Homo sapiens LAMB2 Laminin subunit beta-2 (entries 1 to 278 of 836)

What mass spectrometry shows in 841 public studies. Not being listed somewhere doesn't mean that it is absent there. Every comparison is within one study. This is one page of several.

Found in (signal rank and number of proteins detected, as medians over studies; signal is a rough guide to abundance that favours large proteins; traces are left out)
inner limiting membrane | #1 of 670 (1 study)
epiretinal membrane | #4 of 1200 (1 study)
glomerulus | #11 of 1400 (5 studies, 7 to 38)
temporal artery | #22 of 4200 (1 study)
lens capsule | #9 of 680 (2 studies)
synovial membrane | #37 of 7000 (1 study)
glomeruli | #12 of 610 (4 studies, 7 to 18)
placental villi (Homo sapiens with Zika virus) | #28 of 3200 (1 study)
placental villi | #29 of 3200 (1 study)
iris | #27 of 2800 (1 study)
occipital artery | #35 of 4200 (1 study)
craniopharyngioma | #57 of 3600 (1 study)
coronary artery | #32 of 880 (1 study)
lung fibroblasts on scaffold | #22 of 390 (1 study)
vestibular schwannoma | #27 of 530 (1 study)
sural nerve | #45 of 920 (1 study)
mammary gland | #46 of 950 (1 study)
trigeminal ganglion | #73 of 2300 (1 study)
visceral adipose tissue | #78 of 2300 (3 studies, 74 to 230)
thoracic aorta | #140 of 6800 (1 study)
testis | #86 of 2000 (1 study)
uterosacral ligament | #57 of 870 (1 study)
subcutaneous adipose tissue | #110 of 3100 (4 studies, 63 to 160)
pancreatic neuroendocrine neoplasm | #160 of 7000 (1 study)
kidney tubulointerstitium | #160 of 6800 (1 study)
breast lobules | #61 of 900 (1 study)
cerebral arteries | #42 of 430 (1 study)
umbilical artery | #47 of 500 (1 study)
nasal mucosa | #120 of 2400 (2 studies)
prostate | #130 of 2500 (5 studies, 44 to 1100)
intracranial artery | #54 of 420 (1 study)
dermis | #140 of 2300 (3 studies, 37 to 410)
tubulointerstitium | #100 of 1300 (1 study)
peripheral nerve | #62 of 450 (1 study)
anterior lens capsule | #220 of 5500 (1 study)
tumor | #250 of 6200 (1 study)
fibroblastic foci | #170 of 2700 (1 study)
outer annulus fibrosus | #130 of 1500 (1 study)
appendix | #160 of 2000 (1 study)
breast | #170 of 2300 (6 studies, 56 to 540)
kidney tubules | #250 of 5000 (1 study)
iPSC-derived cardioids | #240 of 4600 (1 study)
decidua | #160 of 1900 (1 study)
myocardium | #210 of 2800 (1 study)
ovarian carcinoma | #270 of 4400 (1 study)
interventricular septum | #310 of 5400 (1 study)
paraganglioma | #250 of 3500 (1 study)
medulloblastoma | #370 of 7700 (2 studies, 340 to 400)
meninges | #220 of 2800 (2 studies, 190 to 260)
right atrial appendage | #270 of 3900 (1 study)
thyroid gland | #280 of 4000 (3 studies, 220 to 910)
medulloblastoma tumor | #420 of 8300 (1 study)
alveolar type 2 epithelial cells | #240 of 2600 (1 study)
left ventricle | #330 of 5000 (5 studies, 160 to 530)
foreskin fibroblasts | #400 of 7200 (1 study)
adrenal medulla | #230 of 2400 (1 study)
gastric tumor stroma | #190 of 1500 (1 study)
lens | #160 of 980 (1 study)
mesangial cells | #410 of 6800 (1 study)
premotor cortex | #310 of 3700 (1 study)
brain capillary | #100 of 390 (1 study)
alveoli | #190 of 1400 (1 study)
olfactory mucosa | #300 of 3300 (1 study)
perirhinal cortex | #380 of 4900 (1 study)
skin dermal-epidermal junction | #170 of 920 (1 study)
colon submucosa/wall | #310 of 3000 (1 study)
heart | #280 of 2400 (6 studies, 98 to 960)
fibroblasts (Homo sapiens with Murine respirovirus) | #490 of 7300 (1 study)
skin | #340 of 3400 (9 studies, middle half 300 to 520)
mitral valve | #250 of 1900 (2 studies, 170 to 320)
right atrium | #420 of 5200 (2 studies, 370 to 460)
heart left ventricle | #320 of 3100 (5 studies, 170 to 590)
femoral artery | #350 of 3600 (1 study)
lymph node perfusate | #230 of 1500 (1 study)
colon | #390 of 4300 (8 studies, middle half 330 to 1100)
prefrontal cortex | #550 of 8500 (1 study)
ARPE-19 cells | #560 of 8300 (1 study)
retina | #400 of 4100 (2 studies, 210 to 590)
seminal plasma | #76 of 140 (1 study)
skeletal muscle fibers | #300 of 2200 (7 studies, 160 to 830)
retinal pigment epithelium | #540 of 7100 (1 study)
urinary bladder | #260 of 1600 (1 study)
adipocytes | #410 of 3700 (2 studies, 140 to 680)
esophagus | #510 of 5800 (3 studies, 430 to 1100)
amnion | #310 of 2100 (1 study)
spleen | #400 of 3200 (1 study)
left atrium | #510 of 5300 (1 study)
entorhinal cortex | #490 of 4800 (1 study)
HFFF-TERT fibroblasts (Homo sapiens with human cytomegalovirus) | #570 of 5800 (1 study)
CA1 region of hippocampus | #560 of 5300 (1 study)
pericytes | #620 of 6500 (1 study)
cardiac organoids | #590 of 5200 (2 studies, 520 to 670)
brain organoids (Homo sapiens with Oropouche virus) | #590 of 5200 (1 study)
kidney | #450 of 3000 (9 studies, middle half 270 to 520)
MRC-5 cells | #640 of 5900 (1 study)
carotid artery | #390 of 2200 (1 study)
left ventricle myocardium | #430 of 2700 (3 studies, 120 to 500)
skeletal muscle | #400 of 2100 (17 studies, middle half 280 to 560)
pancreatic tumor | #760 of 7600 (3 studies, 400 to 1100)
muscle-tendon tissue | #480 of 3000 (1 study)
colon mucosa | #540 of 3700 (4 studies, 270 to 1900)
hippocampus | #590 of 4200 (3 studies, 460 to 860)
MRC-5 cells (Homo sapiens with Simian adenovirus Y25 with Severe acute respiratory syndrome coronavirus 2) | #700 of 5900 (1 study)
myospheres | #460 of 2500 (1 study)
exocrine pancreas parenchyma | #460 of 2500 (1 study)
adrenal gland | #740 of 6300 (3 studies, 240 to 840)
BT-20 cells | #840 of 8100 (1 study)
gastric tumor tissue | #360 of 1500 (1 study)
high-grade glioma | #560 of 3500 (2 studies, 460 to 670)
meningioma | #400 of 1600 (2 studies, 200 to 600)
A-498 cells | #860 of 7400 (1 study)
D283 Med cells | #980 of 9600 (1 study)
pericytes (Homo sapiens with Severe acute respiratory syndrome coronavirus 2) | #830 of 6500 (1 study)
kidney cortex | #700 of 4600 (2 studies, 530 to 880)
pericytes (Homo sapiens with Human immunodeficiency virus 1 with Severe acute respiratory syndrome coronavirus 2) | #850 of 6500 (1 study)
metastatic pancreatic ductal adenocarcinoma tumor | #890 of 7000 (1 study)
articular cartilage | #680 of 3800 (2 studies, 260 to 1100)
colorectal tumor | #780 of 4700 (4 studies, 480 to 2200)
lung | #650 of 3200 (10 studies, middle half 250 to 860)
thyroid | #510 of 1900 (3 studies, 75 to 1500)
Burkitt lymphoma tumor | #810 of 4900 (1 study)
Tig120 fibroblasts | #680 of 3500 (1 study)
epithelium overlying fibroblastic foci | #590 of 2500 (1 study)
patient-derived tumoroids | #960 of 6600 (1 study)
chorionic villi | #400 of 1100 (2 studies, 390 to 410)
lentoid bodies | #1100 of 8700 (1 study)
cervical squamous cell carcinoma cells | #950 of 6300 (1 study)
olfactory bulb | #660 of 3000 (2 studies, 510 to 810)
SK-MEL-239 cells | #820 of 4700 (1 study)
pleura | #900 of 5500 (1 study)
pancreatic islets | #920 of 5800 (2 studies, 530 to 1300)
fibroblasts (Homo sapiens with Human betaherpesvirus 5) | #1000 of 6900 (1 study)
HFFF-TERT fibroblasts (Homo sapiens with Human betaherpesvirus 5) | #1000 of 7000 (2 studies, 640 to 1400)
iPSC-derived astrocytes (Homo sapiens with JC polyomavirus) | #1100 of 7600 (1 study)
glioblastoma cells | #1000 of 6400 (5 studies, 340 to 1500)
ovarian tumor | #1100 of 7300 (3 studies, 720 to 2300)
exocrine pancreas | #1000 of 6700 (1 study)
gingival fibroblasts (Homo sapiens with Human alphaherpesvirus 1) | #900 of 5200 (1 study)
metastatic tumor | #580 of 2100 (1 study)
ovary | #760 of 3600 (2 studies, 650 to 870)
carotid atherosclerotic plaque | #700 of 3000 (2 studies, 660 to 740)
OVSAHO cells | #900 of 5000 (1 study)
dental pulp stem cells | #850 of 4400 (1 study)
semen | #460 of 1300 (2 studies, 120 to 800)
synovial fibroblasts | #1000 of 6000 (1 study)
head and neck squamous cell carcinoma tumor | #1300 of 9200 (1 study)
white matter | #800 of 3600 (3 studies, 320 to 1400)
HFFF2 cells | #1100 of 6700 (1 study)
iPSC-derived astrocytes | #1100 of 6800 (4 studies, 740 to 1900)
BT-549 cells | #1100 of 7000 (3 studies, 430 to 2300)
MD55A3 cells | #1200 of 7700 (1 study)
type 2 skeletal muscle fibers | #600 of 1900 (1 study)
Ishikawa cells | #1100 of 6800 (1 study)
N/TERT-1 keratinocytes | #1100 of 6900 (1 study)
lung tumor | #950 of 4700 (5 studies, 500 to 1700)
breast tumor | #850 of 3700 (6 studies, 440 to 1600)
cerebrospinal fluid | #460 of 1100 (9 studies, middle half 430 to 630)
brain | #1000 of 5100 (3 studies, 740 to 1900)
right ventricle myocardium | #730 of 2600 (1 study)
midbrain organoids | #940 of 4400 (2 studies, 360 to 1500)
embryoid bodies | #1200 of 7200 (1 study)
motor cortex | #790 of 3000 (1 study)
melanoma | #1200 of 7300 (3 studies, 200 to 4700)
aqueous humor | #560 of 1500 (2 studies, 520 to 600)
substantia nigra | #1000 of 5000 (2 studies, 900 to 1200)
cardiac microtissue | #840 of 3300 (1 study)
KURAMOCHI cells | #1100 of 5100 (1 study)
tonsil | #1100 of 5000 (1 study)
BJ fibroblasts | #740 of 2500 (1 study)
brainstem | #950 of 4000 (1 study)
infrarenal aorta | #720 of 2300 (1 study)
seminal vesicle | #650 of 1800 (1 study)
temporal cortex | #1100 of 4800 (2 studies, 880 to 1200)
lung alveoli | #630 of 1700 (1 study)
melanoma tumor | #800 of 2700 (1 study)
type 1 skeletal muscle fibers | #670 of 1900 (1 study)
cerebral cortex | #1200 of 5500 (5 studies, 730 to 3100)
bone marrow mesenchymal stromal cells | #1100 of 4800 (2 studies)
soleus muscle | #1100 of 4700 (2 studies, 720 to 1400)
iPSC-derived cardiac cells | #1300 of 6800 (1 study)
mesenchymal stem cells | #1300 of 6300 (3 studies, 810 to 1900)
hepatic stellate cells | #1300 of 6400 (1 study)
proximal tubular epithelial cells | #1300 of 6400 (1 study)
outer foreskin | #400 of 600 (1 study)
iPSC-derived neural cells | #1500 of 8300 (1 study)
sperm | #1000 of 4000 (7 studies, 190 to 2500)
HFFF-TERT fibroblasts | #1400 of 6900 (2 studies, 610 to 2100)
prostate tumor orthograft (Homo sapiens with Mus musculus) | #840 of 2700 (1 study)
internal thoracic artery endothelial cells | #910 of 3000 (1 study)
intestine | #810 of 2400 (2 studies, 190 to 1400)
choroid plexus organoids | #1300 of 6300 (1 study)
osteoblasts | #1400 of 7100 (1 study)
astrocytes (Homo sapiens with Human immunodeficiency virus 1 with Severe acute respiratory syndrome coronavirus 2) | #1300 of 5600 (1 study)
astrocytes (Homo sapiens with Severe acute respiratory syndrome coronavirus 2) | #1300 of 5600 (1 study)
astrocytes | #1300 of 5600 (1 study)
amniotic fluid | #720 of 1700 (2 studies, 580 to 850)
CHLA-266 cells | #910 of 2700 (1 study)
bone marrow stromal stem cells | #1100 of 3700 (1 study)
SaOS-2 cells | #1300 of 5400 (2 studies, 860 to 1700)
lymph node | #780 of 2000 (1 study)
placenta | #780 of 2000 (2 studies, 100 to 1500)
colorectal cancer organoids | #970 of 3000 (3 studies, 400 to 1600)
skeletal muscle myotubes | #1000 of 3400 (2 studies, 330 to 1700)
oral squamous cell carcinoma | #1200 of 4600 (1 study)
stem cell-derived cardiomyocyte aggregates | #1100 of 4000 (1 study)
hepatocyte-like cells | #1000 of 3300 (1 study)
urine | #820 of 2000 (5 studies, 680 to 1500)
HFFF-TERT fibroblasts (Homo sapiens with Vaccinia virus) | #1500 of 6900 (2 studies, 610 to 2500)
lung adenocarcinoma cells | #1600 of 7100 (2 studies, 1100 to 2000)
OVCAR-8 cells | #1500 of 6300 (2 studies, 980 to 2000)
placenta barrier model | #1600 of 7000 (1 study)
kidney tubular epithelial cells | #1800 of 9200 (1 study)
pancreatic stroma | #850 of 2000 (1 study)
skull bone marrow | #1200 of 4300 (1 study)
pancreatic cancer cells | #1200 of 4000 (1 study)
dermal fibroblasts | #1400 of 5300 (10 studies, middle half 1300 to 1800)
C3A cells | #1100 of 3400 (1 study)
skull | #1200 of 4200 (2 studies, 750 to 1700)
SK-MEL-28 cells | #2000 of 11000 (1 study)
valve interstitial cells | #1700 of 7600 (1 study)
DKFZ-BT66 cells | #1500 of 5700 (1 study)
iPSC-derived endothelial cells | #1600 of 6700 (1 study)
hepatic progenitor cells | #1100 of 3400 (1 study)
hCMEC/D3 cells | #1500 of 5500 (2 studies, 880 to 2100)
UPMM2 cells | #1100 of 3000 (1 study)
A2780 cells | #1600 of 6100 (4 studies, 970 to 2500)
1BR3-hTERT cells | #1700 of 7400 (1 study)
BJ-5ta cells | #1600 of 6400 (1 study)
pancreatic duct-like organoids | #1500 of 5200 (2 studies, 660 to 2300)
BeWo b30 cells | #1300 of 4000 (1 study)
skin fibroblasts | #1300 of 3900 (8 studies, middle half 890 to 2100)
iPSC-derived cardiomyocytes | #1600 of 6100 (6 studies, 1000 to 3400)
olfactory neuroepithelial cells | #1100 of 2900 (1 study)
Hs 578T cells | #1600 of 5600 (2 studies, 810 to 2300)
kidney organoids | #1300 of 3800 (2 studies, 710 to 1900)
pancreas | #1300 of 3600 (6 studies, 300 to 1600)
surgical drain fluid | #870 of 1700 (1 study)
IMR-90 cells | #1800 of 7500 (1 study)
DKFZ-BT40 cells | #1600 of 5600 (1 study)
NCI-H838 cells | #1200 of 3100 (1 study)
HBLAK cells | #1000 of 2400 (1 study)
meibomian gland carcinoma cells | #1300 of 3800 (1 study)
amygdala | #890 of 1700 (1 study)
coronary artery smooth muscle cells | #1300 of 3600 (2 studies, 880 to 1700)
cholangiocytes | #1900 of 7500 (1 study)
endometrial organoids | #710 of 1100 (1 study)
ileum | #1300 of 3500 (1 study)
myoblasts (Homo sapiens with Zika virus) | #1300 of 3300 (1 study)
differentiated neural progenitor cells | #1700 of 5900 (1 study)
endothelial cells | #1400 of 4300 (1 study)
IGROV1 cells | #1600 of 5200 (1 study)
cerebellum | #1400 of 3700 (3 studies, 400 to 1700)
maternal-fetal contact region | #780 of 1200 (1 study)
HFF-1 cells (Homo sapiens with Human betaherpesvirus 5) | #1600 of 5100 (1 study)
MDA-MB-231 cells | #1700 of 6200 (14 studies, middle half 1300 to 3100)
mature scar | #840 of 1400 (1 study)
QH cells | #1400 of 3500 (1 study)
pheochromocytoma cells | #1400 of 3600 (1 study)
fibroblasts (Homo sapiens with human cytomegalovirus) | #1900 of 6600 (1 study)
TIG-3 cells | #1900 of 6700 (1 study)
gastric tumor tissue immune cells | #960 of 1600 (1 study)
liver | #1700 of 4900 (15 studies, middle half 1400 to 2100)
oral squamous cell carcinoma tissue | #990 of 1700 (1 study)
Purkinje cells | #1400 of 3400 (1 study)
UPMD2 cells | #1400 of 3200 (1 study)
iPSC-derived retinal pigment epithelium | #2100 of 7600 (1 study)
aortic valve | #1500 of 3800 (1 study)
myotubes | #1200 of 2500 (3 studies, 1100 to 1400)
granulosa cells | #1500 of 4000 (4 studies, 1500 to 2000)
articular chondrocytes | #2100 of 7200 (1 study)
jejunal mucosa | #2000 of 6400 (1 study)
endothelial colony forming cells | #2300 of 8300 (1 study)
HFFF2 cells (Homo sapiens with Human betaherpesvirus 5) | #2100 of 6800 (1 study)
GSC456 glioblastoma stem cells | #2100 of 7000 (1 study)
anus | #1300 of 2600 (1 study)
embryonic stem cells | #2100 of 7100 (6 studies, 350 to 4100)
adipose-derived stem cells | #1400 of 3100 (1 study)
proximal colon | #1000 of 1600 (1 study)